**VIT_01s0011g04990, Protein groES, Vitis vinifera**

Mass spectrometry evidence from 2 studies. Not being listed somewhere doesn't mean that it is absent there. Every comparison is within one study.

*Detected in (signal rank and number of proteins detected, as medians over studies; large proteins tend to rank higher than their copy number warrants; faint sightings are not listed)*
leaf petiole	no. 1400 of 3900 (1 study)
leaf petiole (Vitis vinifera with Grapevine red blotch virus)	no. 1700 of 4000 (1 study)

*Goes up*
berry mesocarp of Niagara Rosada grapevine | veraison vs pre-veraison | 2.3x (n=3)
berry mesocarp of Niagara Rosada grapevine | post-veraison vs pre-veraison | 2.8x (n=3)